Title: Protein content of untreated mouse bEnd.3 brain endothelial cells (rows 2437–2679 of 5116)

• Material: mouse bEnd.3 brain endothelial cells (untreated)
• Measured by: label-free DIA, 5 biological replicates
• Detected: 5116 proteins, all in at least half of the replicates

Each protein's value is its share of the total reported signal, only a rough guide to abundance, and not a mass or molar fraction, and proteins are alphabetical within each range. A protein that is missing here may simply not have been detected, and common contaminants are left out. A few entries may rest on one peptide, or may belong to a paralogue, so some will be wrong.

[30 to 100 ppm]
• Abcc1 [O35379]
• Abi3 [Q8BYZ1]
• Ablim1 [Q8K4G5]
• Abr [Q5SSL4]
• Abraxas2 [Q3TCJ1]
• Acot2 [Q9QYR9]
• Acp2 [P24638]
• Akr7a2 [Q8CG76]
• Alg10b [Q3UGP8]
• Ap3d1 [O54774]
• Arap1 [Q4LDD4]
• Armc6 [Q8BNU0]
• Asah2 [Q9JHE3]
• Atg2a [Q6P4T0]
• Atp5mc2/Atp5mc3/Atp5mc1 [P56383]
• B3gat3 [P58158]
• Baiap2 [Q8BKX1]
• Baz1b [Q9Z277]
• Bcas3 [Q8CCN5]
• Bccip [Q9CWI3]
• Bckdhb [Q6P3A8]
• Birc6 [O88738]
• Bphl [Q8R164]
• Ca13 [Q9D6N1]
• Caskin2 [Q8VHK1]
• Casp6 [O08738]
• Cbx5 [Q61686]
• Ccdc6 [D3YZP9]
• Ccn2 [P29268]
• Cd2bp2 [Q9CWK3]
• Cd44 [P15379]
• Cd63 [P41731]
• Cdc42bpa [Q3UU96]
• Cdk5rap3 [Q99LM2]
• Cdkn1a [P39689]
• Cdkn2a [P51480]
• Cers5 [Q9D6K9]
• Cert1 [Q9EQG9]
• Chkb [O55229]
• Chmp2b [Q8BJF9]
• Clasp1 [Q80TV8]
• Clip1 [Q922J3]
• Col8a1 [Q00780]
• Copg2 [Q9QXK3]
• Cox17 [P56394]
• Cox7a2l [Q61387]
• Cox7b [P56393]
• Csnk1d [Q9DC28]
• Ctps2 [P70303]
• Cul2 [Q9D4H8]
• Cul4b [A2A432]
• Cyb5r1 [Q9DB73]
• Cyp20a1 [Q8BKE6]
• Dera [Q91YP3]
• Dhrs4 [Q99LB2]
• Dtymk [P97930]
• Elovl5 [Q8BHI7]
• Emc7 [Q9EP72]
• Ensa [P60840]
• Eps15 [P42567]
• Ergic3 [Q9CQE7]
• Exoc1 [Q8R3S6]
• Exoc5 [Q3TPX4]
• Exoc7 [O35250]
• Exoc8 [Q6PGF7]
• Exosc3 [Q7TQK4]
• Fadd [Q61160]
• Fam114a1 [Q9D281]
• Fam3c [Q91VU0]
• Fam89b [Q9QUI1]
• Fcsk [Q7TMC8]
• Foxk1 [P42128]
• Frmd8 [Q3UFK8]
• Gamt [O35969]
• Gfpt1 [P47856]
• Ggta1 [P23336]
• Glyr1 [Q922P9]
• Golga2 [Q921M4]
• Gpd1l [Q3ULJ0]
• Gripap1 [Q8VD04]
• Gtpbp4 [Q99ME9]
• Hspa13 [Q8BM72]
• Hspg2 [Q05793]
• Impdh1 [P50096]
• Inppl1 [Q6P549]
• Irgq [Q8VIM9]
• Ist1 [Q9CX00]
• Iws1 [Q8C1D8]
• Kif2a [P28740]
• Kpna6 [O35345]
• Lamc1 [P02468]
• Lrrc14 [Q8VC16]
• Mapk9 [Q9WTU6]
• Marchf5 [Q3KNM2]
• Mcrip1 [Q3UGS4]
• Mecom [P14404]
• Med19 [Q8C1S0]
• Mgat1 [P27808]
• Mia2 [Q91ZV0]
• Micos13 [Q8R404]
• Micu2 [Q8CD10]
• Mob2 [Q8VI63]
• Mre11 [Q61216]
• Mrpl15 [Q9CPR5]
• Mrpl18 [Q9CQL5]
• Mrpl46 [Q9EQI8]
• Mrpl50 [Q8VDT9]
• Mrps16 [Q9CPX7]
• Mrps30 [Q9D0G0]
• Msh6 [P54276]
• Msi2 [Q920Q6]
• Napg [Q9CWZ7]
• Nat10 [Q8K224]
• Nbea [Q9EPN1]
• Ncbp1 [Q3UYV9]
• Ncdn [Q9Z0E0]
• Ndrg1 [Q62433]
• Ndufb3 [Q9CQZ6]
• Ndufv1 [Q91YT0]
• Nelfb [Q8C4Y3]
• Nelfcd [Q922L6]
• Nfib [P97863]
• Nfs1 [Q9Z1J3]
• Notch1 [Q01705]
• Nras [P08556]
• Nt5c3a [Q9D020]
• Nt5c3b [Q3UFY7]
• Nup43 [P59235]
• Otud6b [Q8K2H2]
• Pam16 [Q9CQV1]
• Pcbp3 [P57722]
• Pef1 [Q8BFY6]
• Pes1 [Q9EQ61]
• Pggt1b [Q8BUY9]
• Phpt1 [Q9DAK9]
• Pigk [Q9CXY9]
• Pigs [Q6PD26]
• Plaur [P35456]
• Ppcs [Q8VDG5]
• Ppfia3 [P60469]
• Ppp2cb [P62715]
• Ppp2r5a [Q6PD03]
• Ppp6c [Q9CQR6]
• Ppp6r1 [Q7TSI3]
• Praf2 [Q9JIG8]
• Prkab1 [Q9R078]
• Prp4k [Q61136]
• Psmf1 [Q8BHL8]
• Ptges2 [Q8BWM0]
• Ptgs1 [P22437]
• Ptpn14 [Q62130]
• Pygb [Q8CI94]
• Rab35 [Q6PHN9]
• Rab3d [P35276]
• Rab3gap2 [Q8BMG7]
• Rabif [Q91X96]
• Rad21 [Q61550]
• Ralgapb [Q8BQZ4]
• Rars2 [Q3U186]
• Rbm10 [Q99KG3]
• Rbms1 [Q91W59]
• Rfc5 [Q9D0F6]
• Rpa3 [Q9CQ71]
• Rpap1 [Q80TE0]
• Rps6ka3 [P18654]
• Rrs1 [Q9CYH6]
• Saal1 [Q9D2C2]
• Scoc [Q78YZ6]
• Sdf2 [Q9DCT5]
• Sec16a [E9QAT4]
• Sec24a [Q3U2P1]
• Shroom4 [Q1W617]
• Sigmar1 [O55242]
• Sirt2 [Q8VDQ8]
• Skic8 [Q9ERF3]
• Slc12a9 [Q99MR3]
• Slirp [Q9D8T7]
• Smap2 [Q7TN29]
• Smarca4 [Q3TKT4]
• Smarcb1 [Q9Z0H3]
• Smarcc2 [Q6PDG5]
• Sms [P97355]
• Smyd5 [Q3TYX3]
• Snf8 [Q9CZ28]
• Snx27 [Q3UHD6]
• Son [Q9QX47]
• Sox17 [Q61473]
• Spats2 [Q8K1N4]
• Spryd4 [Q91WK1]
• Stam [P70297]
• Stam2 [O88811]
• Stat6 [P52633]
• Stk25 [Q9Z2W1]
• Stk3 [Q9JI10]
• Strn4 [P58404]
• Stx6 [Q9JKK1]
• Stx8 [O88983]
• Sun2 [Q8BJS4]
• Synj2bp [Q9D6K5]
• Tacc3 [Q9JJ11]
• Tap2 [P36371]
• Tbc1d17 [Q8BYH7]
• Tbce [Q8CIV8]
• Tdrd7 [Q8K1H1]
• Timm23 [Q9WTQ8]
• Tmem214 [Q8BM55]
• Tmf1 [B9EKI3]
• Tmx2 [Q9D710]
• Top2b [Q64511]
• Tpbg [Q9Z0L0]
• Trim32 [Q8CH72]
• Trip10 [Q8CJ53]
• Trip6 [Q9Z1Y4]
• Tsnax [Q9QZE7]
• Tspan31 [Q9CQ88]
• Ttc1 [Q91Z38]
• Txlna [Q6PAM1]
• Txnip [Q8BG60]
• Uba5 [Q8VE47]
• Ubap2 [Q91VX2]
• Ublcp1 [Q8BGR9]
• Ubr7 [Q8BU04]
• Ufc1 [Q9CR09]
• Usp24 [B1AY13]
• Vkorc1l1 [Q6TEK5]
• Vma22 [Q8VE99]
• Vps52 [Q8C754]
• Vti1a [O89116]
• Wbp11 [Q923D5]
• Wdfy1 [E9Q4P1]
• Wdr18 [Q4VBE8]
• Wdr26 [Q8C6G8]
• Wdr5 [P61965]
• Wipf1 [Q8K1I7]
• Wipi2 [Q80W47]
• Yap1 [P46938]
• Ythdf3 [Q8BYK6]
• Zc3hc1 [Q80YV2]
• Zcchc8 [Q9CYA6]
• Znf326 [O88291]
• Znf706 [Q9D115]
• Zng1 [Q8VEH6]
• Zzef1 [Q5SSH7]